Truncated versus full-length YFP-EAAT2 pull-downs from Q175 Huntington's disease mouse striatum

EAAT2 is the main glutamate transporter of astrocytes, and its cytoplasmic C-terminal tail is a docking site for regulatory proteins. Aged heterozygous Q175 Huntington's disease knock-in mice expressed YFP-tagged EAAT2 in astrocytes, either full length or truncated at serine 506 so that almost the entire C-terminal domain is missing. Tagged transporters were pulled down from striatal lysates with GFP-Trap beads, and the co-purifying proteins were compared between the two forms.

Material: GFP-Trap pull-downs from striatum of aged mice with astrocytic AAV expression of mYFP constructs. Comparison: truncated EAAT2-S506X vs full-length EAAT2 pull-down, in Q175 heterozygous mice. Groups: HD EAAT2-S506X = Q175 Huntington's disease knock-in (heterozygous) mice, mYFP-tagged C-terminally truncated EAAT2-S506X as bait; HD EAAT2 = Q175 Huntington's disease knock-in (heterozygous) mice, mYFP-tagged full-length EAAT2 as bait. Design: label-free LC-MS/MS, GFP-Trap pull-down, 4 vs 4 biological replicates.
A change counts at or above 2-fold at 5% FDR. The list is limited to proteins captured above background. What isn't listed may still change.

Of 2058 proteins compared, 2 were higher and 12 lower in “HD EAAT2-S506X” than in “HD EAAT2”.

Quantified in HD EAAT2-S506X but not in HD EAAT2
Regulatory-associated protein of mTOR (Rptor) [Q8K4Q0]: 4/4 replicates; Large ribosomal subunit protein uL29 (Rpl35) [Q6ZWV7]: 4/4 replicates.

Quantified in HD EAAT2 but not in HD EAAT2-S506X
Zinc finger MIZ domain-containing protein 1 (Zmiz1/Zmiz2) [Q6P1E1]: 4/4 replicates; Hamartin (Tsc1) [Q9EP53]: 4/4 replicates; Sorting nexin-30 (Snx30) [Q8CE50]: 4/4 replicates; Reticulocalbin-1 (Rcn1) [Q05186]: 4/4 replicates; Paternally-expressed gene 3 protein (Peg3) [Q3URU2]: 4/4 replicates; Guanine nucleotide-binding protein subunit alpha-13 (Gna13) [P27601]: 4/4 replicates; Glycine dehydrogenase (decarboxylating), mitochondrial (Gldc) [Q91W43]: 4/4 replicates; Valine--tRNA ligase, mitochondrial (Vars2) [Q3U2A8]: 4/4 replicates.
tRNA (guanine(6)-N(2))-methyltransferase THUMP3 (Thumpd3) [P97770]: 4/4 replicates; Clustered mitochondria protein homolog (Cluh) [Q5SW19]: 4/4 replicates; Regulator of microtubule dynamics protein 3 (Rmdn3) [Q3UJU9]: 4/4 replicates; Dehydrogenase/reductase SDR family member 7 (Dhrs7) [Q9CXR1]: 4/4 replicates.

Most of the proteins lost on truncation, including hamartin (Tsc1), Zmiz1, sorting nexin-30, reticulocalbin-1 and Gna13, point to partners that depend on the EAAT2 C-terminus. Raptor was instead recovered only with the truncated form. Ribosomal proteins as a group were recovered more strongly with the truncated bait, which may reflect nonspecific background more than a true interaction.